cib – Ciboulot, isoform A in Drosophila melanogaster

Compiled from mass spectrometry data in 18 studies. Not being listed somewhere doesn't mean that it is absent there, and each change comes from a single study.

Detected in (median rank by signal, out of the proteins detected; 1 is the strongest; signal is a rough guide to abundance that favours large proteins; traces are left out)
* embryo; no. 18 of 1600 (1 study)
* prepupa; no. 73 of 6900 (1 study)
* S2R+ cells; no. 110 of 4200 (1 study)
* testis; no. 140 of 5700 (1 study)
* larva; no. 290 of 5100 (2 studies, 180 to 400)
* flight muscle; no. 410 of 2200 (1 study)
* whole body; no. 530 of 3100 (3 studies, 380 to 2700)
* S2 cells (Drosophila melanogaster with Cricket paralysis virus); no. 470 of 1400 (1 study)
* S2 cells; no. 470 of 1400 (1 study)
* midgut; no. 630 of 1900 (2 studies, 390 to 870)
* head; no. 1900 of 5300 (3 studies, 450 to 2400)
* female reproductive tract; no. 1100 of 1700 (1 study)

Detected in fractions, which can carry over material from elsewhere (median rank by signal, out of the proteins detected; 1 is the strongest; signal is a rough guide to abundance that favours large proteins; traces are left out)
* brain, mitochondria; no. 130 of 2000 (1 study)
* L2-4 cells, cytoplasm; no. 270 of 3300 (1 study)
* L2-4 cells, membranes; no. 760 of 3900 (1 study)
* Kc167 cells, nucleus; no. 920 of 3600 (1 study)

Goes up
* midguts of w1118 Drosophila melanogaster animals | 0 h RPF vs -4 h RPF | 1.5× (n=4)

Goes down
* whole third instar Drosophila melanogaster larvae | heterozygous atg2 mutation vs mtDNA mutator alone | 1.6× (n=4)
* whole third instar Drosophila melanogaster larvae | heterozygous dilp1 mutation vs mtDNA mutator alone | 1.7× (n=4)
* whole third instar Drosophila melanogaster larvae | heterozygous tim14 mutation vs mtDNA mutator alone | 1.5× (n=4)
* Drosophila S2R+ cells | Fl(2)d knockdown vs lacZ control knockdown | 1.6× (n=4)